## ZW10 Centromere/kinetochore protein zw10 homolog in Homo sapiens [O43264] (entries 1 to 250 of 752)

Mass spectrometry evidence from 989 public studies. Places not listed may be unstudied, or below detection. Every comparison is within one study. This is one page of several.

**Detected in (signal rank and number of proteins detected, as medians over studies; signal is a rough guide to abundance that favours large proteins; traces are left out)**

  cultured breast cell line | no. 190 of 6900 (1 study)
  RC-K8 cells | no. 290 of 7800 (1 study)
  JJN-3 cells | no. 410 of 8400 (1 study)
  NCI-H929 cells | no. 410 of 8500 (1 study)
  OCI-Ly1 cells | no. 650 of 7900 (1 study)
  right atrial appendage | no. 530 of 3900 (1 study)
  NCI-H1568 cells | no. 810 of 7200 (1 study)
  prostate tumor orthograft (Homo sapiens with Mus musculus) | no. 540 of 3000 (1 study)
  GP2d cells | no. 820 of 6200 (1 study)
  testis | no. 790 of 5700 (1 study)
  HaCaT cells (Homo sapiens with Human alphaherpesvirus 1) | no. 880 of 5800 (1 study)
  TEX cells | no. 970 of 6800 (1 study)
  SW1990 cells | no. 1000 of 7000 (1 study)
  TIG-3 cells | no. 1000 of 6700 (1 study)
  COR-L24 cells | no. 1200 of 8500 (1 study)
  brain endothelial cells | no. 1200 of 8500 (1 study)
  giant cell tumor of bone cells | no. 1100 of 7000 (1 study)
  SU.86.86 cells | no. 1100 of 7900 (1 study)
  CHLA-266 cells | no. 670 of 2700 (1 study)
  T24 cells | no. 990 of 5700 (3 studies, 270 to 2100)
  skin-derived mast cells | no. 830 of 4100 (1 study)
  kidney endothelial cells | no. 1200 of 8500 (1 study)
  fibroblasts (Homo sapiens with Human betaherpesvirus 5) | no. 1100 of 6900 (1 study)
  cervical squamous cell carcinoma cells | no. 1100 of 6300 (1 study)
  osteosarcoma cells | no. 1100 of 7100 (1 study)
  THP-1 macrophages (Homo sapiens with Vaccinia virus) | no. 1100 of 7200 (1 study)
  lung endothelial cells | no. 1300 of 8500 (1 study)
  HFFF-TERT fibroblasts | no. 1100 of 6900 (2 studies, 1000 to 1300)
  HFFF-TERT fibroblasts (Homo sapiens with Vaccinia virus) | no. 1200 of 6900 (2 studies, 1100 to 1300)
  trophectoderm-like cells | no. 1300 of 8600 (1 study)
  1321N1 cells | no. 1500 of 11000 (1 study)
  blood outgrowth endothelial cells | no. 1300 of 8300 (1 study)
  QH cells | no. 850 of 3500 (1 study)
  HMC3 cells | no. 1300 of 8100 (2 studies, 1100 to 1500)
  NALM-6 cells | no. 1300 of 8100 (1 study)
  cardiac endothelial cells | no. 1400 of 8400 (1 study)
  dental pulp stem cells | no. 990 of 4400 (1 study)
  KYSE-270 cells | no. 1400 of 8300 (1 study)
  HEK293T cells (Homo sapiens with Severe acute respiratory syndrome coronavirus 2) | no. 1100 of 5200 (1 study)
  LS180 cells | no. 1600 of 11000 (1 study)
  liver endothelial cells | no. 1400 of 8400 (1 study)
  fibroblasts (Homo sapiens with human cytomegalovirus) | no. 1200 of 6600 (1 study)
  iPSC-derived endothelial cells | no. 1200 of 6700 (1 study)
  osteoblasts | no. 1300 of 7100 (1 study)
  PNT1A cells | no. 1100 of 5300 (1 study)
  stem cell-derived cerebral organoids | no. 1100 of 5600 (1 study)
  ovarian clear cell carcinoma cells | no. 1200 of 6100 (1 study)
  A549-hACE2 cells (Homo sapiens with Severe acute respiratory syndrome coronavirus 2) | no. 1300 of 6700 (1 study)
  A549 cells (Homo sapiens with Simian adenovirus Y25 with Severe acute respiratory syndrome coronavirus 2) | no. 1200 of 6400 (1 study)
  proximal tubular epithelial cells | no. 1200 of 6400 (1 study)
  HFE145 cells | no. 760 of 2400 (1 study)
  bladder cancer cell lines | no. 1100 of 4900 (1 study)
  UM-UC-3 cells | no. 1000 of 4100 (2 studies, 810 to 1200)
  iPSC-derived neuronal cells | no. 1400 of 7600 (1 study)
  SNU-C5 cells (Homo sapiens with Escherichia coli) | no. 1500 of 9100 (1 study)
  HCCLM3 cells | no. 1200 of 5800 (1 study)
  A549-hACE2 cells | no. 1300 of 6700 (1 study)
  MKN45 cells | no. 800 of 2400 (1 study)
  cultured cancer cells | no. 1500 of 8300 (1 study)
  HL-60 cells | no. 1200 of 5400 (5 studies, 1100 to 2000)
  blood platelets | no. 1000 of 3700 (2 studies, 890 to 1200)
  naive pluripotent stem cells | no. 1100 of 4300 (1 study)
  renal proximal tubular epithelial cells (Homo sapiens with BK polyomavirus) | no. 1500 of 7500 (1 study)
  pancreatic stellate cells | no. 1100 of 4200 (1 study)
  renal proximal tubular epithelial cells | no. 1500 of 7500 (1 study)
  cancer cell lines | no. 1500 of 6900 (2 studies, 1200 to 1700)
  SNU-C5 cells | no. 1600 of 8000 (1 study)
  dermal microvascular endothelial cells | no. 1500 of 6700 (2 studies, 1100 to 1800)
  MRC-5 cells (Homo sapiens with Simian adenovirus Y25 with Severe acute respiratory syndrome coronavirus 2) | no. 1400 of 5900 (1 study)
  HFFF-TERT fibroblasts (Homo sapiens with Human betaherpesvirus 5) | no. 1500 of 7000 (2 studies, 1100 to 1900)
  293T cells (Homo sapiens with Severe acute respiratory syndrome coronavirus 2) | no. 1600 of 7600 (1 study)
  MRC-5 cells | no. 1200 of 4700 (2 studies, 1100 to 1300)
  fibroblasts (Homo sapiens with Murine respirovirus) | no. 1500 of 7300 (1 study)
  aortic endothelial cells | no. 1400 of 6100 (2 studies, 1200 to 1600)
  iPS cells | no. 1100 of 3800 (4 studies, 820 to 2200)
  embryonic stem cells | no. 1500 of 7200 (5 studies, 1000 to 1900)
  SCaBER cells | no. 1300 of 5400 (1 study)
  DAOY cells | no. 1400 of 5900 (2 studies, 1200 to 1600)
  PSN1 cells | no. 1700 of 8900 (1 study)
  hESC-derived organoids | no. 1500 of 7200 (1 study)
  ABC-1 cells | no. 1100 of 3300 (1 study)
  GSC456 glioblastoma stem cells | no. 1500 of 7000 (1 study)
  valve interstitial cells | no. 1600 of 7600 (1 study)
  bone marrow reticulocytes | no. 770 of 1700 (1 study)
  1BR3-hTERT cells | no. 1600 of 7400 (1 study)
  SW1463 cells | no. 1700 of 8600 (1 study)
  Caco-2 cells | no. 1300 of 4900 (6 studies, 500 to 2500)
  SW480 and SW620 cells | no. 1100 of 3700 (1 study)
  HUVEC-CS cells | no. 1400 of 5900 (1 study)
  HUVEC | no. 1500 of 6500 (5 studies, 1200 to 2400)
  urothelial cells | no. 1600 of 7500 (1 study)
  AsPC-1 cells | no. 1400 of 5300 (2 studies)
  mesenchymal stem cells | no. 1500 of 6300 (3 studies, 1000 to 1800)
  ME-1 cells | no. 1400 of 5800 (1 study)
  LNCaP AI cells | no. 1600 of 6700 (1 study)
  JeKo-1 cells | no. 1400 of 5500 (1 study)
  iPSC-derived neural cells | no. 1700 of 8300 (1 study)
  LS1034 cells | no. 1700 of 7900 (1 study)
  Patu-T cells | no. 1000 of 2800 (1 study)
  RD cells | no. 1700 of 7700 (2 studies, 1600 to 1800)
  fibroblasts | no. 1600 of 6800 (5 studies, 1300 to 2800)
  LM2 cells | no. 1600 of 7400 (1 study)
  H9 embryonic stem cells | no. 1300 of 4600 (1 study)
  A673 cells | no. 1500 of 5900 (2 studies, 1300 to 1600)
  lymphoma cell lines | no. 1800 of 9100 (1 study)
  lentoid bodies | no. 1800 of 8700 (1 study)
  TT cells | no. 1700 of 8100 (1 study)
  ML-2 cells | no. 1500 of 5800 (1 study)
  CHME3 cells | no. 1200 of 3800 (1 study)
  MOLT-4 cells | no. 1500 of 5600 (2 studies, 1100 to 1800)
  MD55A3 cells | no. 1700 of 7700 (1 study)
  LPS141 cells | no. 1600 of 6600 (1 study)
  D283 Med cells | no. 1900 of 9600 (1 study)
  urothelial cells (Homo sapiens with BK polyomavirus) | no. 1700 of 7500 (1 study)
  kidney tubular epithelial cells | no. 1900 of 9200 (1 study)
  HEK293T cells | no. 1500 of 5400 (43 studies, middle half 1200 to 2100)
  lung microvascular endothelial cells | no. 1400 of 4600 (1 study)
  MDA-MB-231-LM2 cells | no. 1500 of 5600 (1 study)
  DU145 cells | no. 1600 of 6200 (2 studies, 920 to 2300)
  KG-1a cells | no. 1600 of 6000 (1 study)
  MKL-1 cells (Homo sapiens with Merkel cell polyomavirus) | no. 1300 of 3900 (1 study)
  Panc 10.05 cells | no. 1500 of 5500 (1 study)
  Hs 578T cells | no. 1500 of 5600 (2 studies, 1200 to 1900)
  meibomian gland carcinoma cells | no. 1300 of 3800 (1 study)
  bone marrow stromal stem cells | no. 1300 of 3700 (1 study)
  ERα-CALUX cells | no. 1400 of 4700 (1 study)
  A375 cells | no. 1600 of 6000 (13 studies, middle half 1300 to 2500)
  C-28/I2 cells | no. 1300 of 3800 (1 study)
  KG-1 cells | no. 1600 of 6000 (1 study)
  U2OS cells | no. 1500 of 5000 (19 studies, middle half 1000 to 1700)
  A2780 cells | no. 1800 of 7300 (3 studies, 1600 to 2900)
  SK-N-BE(2) cells | no. 1700 of 6600 (2 studies)
  WM239A cells | no. 1800 of 7200 (1 study)
  colorectal cancer organoids | no. 1700 of 6200 (3 studies, 1400 to 1700)
  K562 cells | no. 1600 of 6100 (21 studies, middle half 1200 to 2400)
  VM-Cub-1 cells | no. 1000 of 2400 (1 study)
  A1847 cells | no. 1400 of 4400 (1 study)
  Huh7 cells (Homo sapiens with MERS coronavirus) | no. 1800 of 6900 (1 study)
  NB1 cells | no. 1900 of 8300 (2 studies, 1900 to 2000)
  NT2-D1 cells | no. 1500 of 4800 (1 study)
  induced pluripotent stem cells | no. 1800 of 7300 (17 studies, middle half 1400 to 2200)
  T47D cells | no. 1400 of 4300 (8 studies, middle half 1300 to 1600)
  Mono-Mac-6 cells | no. 1600 of 6000 (1 study)
  placenta barrier model | no. 1800 of 7000 (1 study)
  HAP1 cells | no. 1800 of 7000 (12 studies, middle half 1600 to 2600)
  Calu-3 cells (Homo sapiens with Severe acute respiratory syndrome coronavirus 2) | no. 1800 of 7400 (4 studies, 1500 to 4300)
  SK-N-BE(2) cells (Homo sapiens with Human alphaherpesvirus 3) | no. 1600 of 5600 (1 study)
  organotypic epidermis | no. 1800 of 6700 (1 study)
  MCF7 and T47D cells | no. 1900 of 7400 (1 study)
  EA.hy926 cells | no. 1900 of 7900 (2 studies, 1800 to 2000)
  PLB-985 cells | no. 1700 of 5900 (1 study)
  T-ALL cells | no. 1900 of 7500 (1 study)
  MM6 cells | no. 1700 of 5900 (1 study)
  HEL92.1.7 cells | no. 1700 of 5800 (1 study)
  BEAS-2B cells | no. 1600 of 5200 (2 studies, 1400 to 1800)
  Expi293F cells | no. 1300 of 3400 (1 study)
  SK-MEL-28 cells | no. 2300 of 11000 (1 study)
  MDA-MB-468 cells | no. 1700 of 6200 (4 studies, 1500 to 2000)
  KM12SM cells | no. 1800 of 6700 (1 study)
  endothelial cells | no. 1400 of 4300 (1 study)
  Mast97 cells | no. 2000 of 8700 (1 study)
  Ishikawa cells | no. 1600 of 5400 (2 studies, 1400 to 1800)
  BLM cells | no. 1900 of 7700 (1 study)
  SH-SY5Y cells | no. 1900 of 7500 (13 studies, middle half 1600 to 2200)
  hepatic stellate cells | no. 1800 of 6400 (1 study)
  HEK293 Flp-In cells | no. 2000 of 8400 (1 study)
  OE33 cells | no. 1500 of 4600 (2 studies, 930 to 2100)
  Flp-In 293 cells | no. 2000 of 7700 (1 study)
  NUGC-4 cells | no. 1100 of 2300 (1 study)
  SET-2 cells | no. 1700 of 5900 (1 study)
  HaCaT cells | no. 1900 of 7100 (4 studies, 880 to 2300)
  synovial membrane | no. 1900 of 7000 (1 study)
  iPSC-derived cardiac cells | no. 1900 of 6800 (1 study)
  OV231 cells | no. 1900 of 7200 (1 study)
  U1 cells (Homo sapiens with Human immunodeficiency virus 1) | no. 1800 of 6400 (1 study)
  liver sinusoidal endothelial cells | no. 1900 of 6800 (1 study)
  bone marrow mesenchymal stem cells | no. 1700 of 5500 (2 studies, 1100 to 2300)
  GAMG cells | no. 1900 of 7000 (2 studies, 1700 to 2100)
  OCI-AML5 cells | no. 1700 of 5900 (1 study)
  SEM cells | no. 2000 of 8100 (1 study)
  glioma stem cells | no. 1900 of 7000 (3 studies, 1700 to 2800)
  Caco-2 cells (Homo sapiens with Severe acute respiratory syndrome coronavirus 2) | no. 1600 of 5100 (4 studies, 1200 to 2800)
  urothelial tumor cells | no. 1400 of 3700 (1 study)
  KBM-7 cells | no. 2000 of 7500 (1 study)
  lymphoblastoid cells | no. 1400 of 3600 (2 studies, 1300 to 1500)
  SW620 cells | no. 1800 of 6500 (5 studies, 1400 to 2000)
  Huh7 cells (Homo sapiens with SARS coronavirus) | no. 1800 of 6500 (1 study)
  neural progenitor cells | no. 2000 of 7300 (3 studies, 1800 to 3400)
  hTERT RPE-1 cells | no. 1900 of 7100 (3 studies, 1300 to 2000)
  EOL-1 cells | no. 1800 of 5900 (1 study)
  OECM-1 cells | no. 1900 of 6700 (1 study)
  SIG-M5 cells | no. 1800 of 5800 (1 study)
  MAST109 cells | no. 2200 of 8700 (1 study)
  prostate cancer organoids | no. 2000 of 7100 (1 study)
  MIA PaCa-2 cells | no. 1800 of 6100 (8 studies, middle half 1600 to 2600)
  Jurkat cells | no. 1800 of 6200 (17 studies, middle half 1700 to 2100)
  SaOS-2 cells | no. 1700 of 5400 (2 studies, 1200 to 2200)
  BT-474 cells | no. 1800 of 5800 (4 studies, 1500 to 2700)
  gastric cancer cell lines | no. 2000 of 7500 (1 study)
  RH36 cells | no. 1500 of 4300 (1 study)
  H1299 cells | no. 2000 of 7300 (3 studies, 1500 to 3000)
  T-REx-293 cells | no. 2000 of 7100 (2 studies, 1400 to 2500)
  acute myeloid leukemia cells | no. 1500 of 4300 (1 study)
  cancer-associated fibroblasts | no. 1900 of 6700 (2 studies, 1300 to 2600)
  Tig120 fibroblasts | no. 1400 of 3500 (1 study)
  Ewing sarcoma xenograft tumors (Homo sapiens with Mus musculus) | no. 1800 of 5600 (1 study)
  293T cells | no. 1700 of 5400 (2 studies, 1500 to 2000)
  PC-3 cells | no. 1800 of 5800 (10 studies, middle half 1400 to 2200)
  SD-1 cells | no. 1800 of 5700 (1 study)
  RS4;11 cells | no. 1800 of 5800 (1 study)
  myocardium | no. 1900 of 6000 (1 study)
  MM.1S cells | no. 1800 of 5600 (8 studies, middle half 1600 to 2100)
  SW480 cells | no. 2000 of 6900 (7 studies, 1700 to 3100)
  iPSC-derived myoblasts | no. 1800 of 5700 (1 study)
  Ewing sarcoma cells | no. 2100 of 7300 (1 study)
  KM12C cells | no. 2000 of 6800 (1 study)
  PeTa cells | no. 1500 of 3700 (1 study)
  UT-7 cells | no. 1900 of 5900 (1 study)
  HFF-1 cells (Homo sapiens with Human betaherpesvirus 5) | no. 1700 of 5100 (1 study)
  blood | no. 1400 of 3400 (1 study)
  A549 cells (Homo sapiens with Influenza B virus) | no. 1800 of 5300 (1 study)
  HPAC cells | no. 1900 of 6100 (1 study)
  N/TERT keratinocytes | no. 1700 of 4700 (1 study)
  SK-BR-3 cells | no. 1800 of 5600 (3 studies, 1800 to 3400)
  bone marrow mesenchymal stromal cells | no. 1900 of 5800 (1 study)
  Huh7 xenograft tumor (Homo sapiens with Mus musculus) | no. 1600 of 4400 (1 study)
  SKM-1 cells | no. 1900 of 6000 (1 study)
  MOLM-13 cells | no. 1900 of 5800 (3 studies, 1000 to 1900)
  Flp-In T-REx 293 cells | no. 2200 of 8300 (1 study)
  iPSC-derived macrophages | no. 2100 of 7200 (2 studies, 1400 to 2700)
  NCI-H660 cells | no. 2400 of 9500 (1 study)
  tumor pericytes | no. 1900 of 5600 (1 study)
  PL-21 cells | no. 1900 of 5700 (1 study)
  A549 cells (Homo sapiens with Influenza A virus) | no. 2100 of 7100 (4 studies, 1800 to 3900)
  MO3.13 cells | no. 1300 of 2600 (2 studies, 940 to 1600)
  HEK293 cells | no. 2000 of 6400 (41 studies, middle half 1700 to 2800)
  NCI-H1975 cells | no. 2200 of 7900 (1 study)
  SKOV3-IP1 cells | no. 2000 of 6300 (1 study)
  C1R cells | no. 1200 of 2200 (1 study)
  OVCAR-8 cells | no. 2000 of 6300 (2 studies, 1100 to 2900)
  HSMM-C3 cells | no. 1600 of 4100 (1 study)
  BJ-5ta cells | no. 2000 of 6400 (1 study)
  N/TERT-1 keratinocytes | no. 2100 of 6900 (1 study)
  CD34+ hematopoietic stem/progenitor cells | no. 2100 of 7000 (1 study)
  neural stem cells | no. 2300 of 8400 (2 studies, 1700 to 3000)
  kidney cortex | no. 2000 of 6200 (1 study)
  astrocytes (Homo sapiens with Severe acute respiratory syndrome coronavirus 2) | no. 1900 of 5600 (1 study)
  pancreatic cancer cells | no. 2000 of 6300 (3 studies, 1400 to 2600)
  astrocytes | no. 1900 of 5600 (1 study)
  neuroblastoma cells | no. 1600 of 3800 (1 study)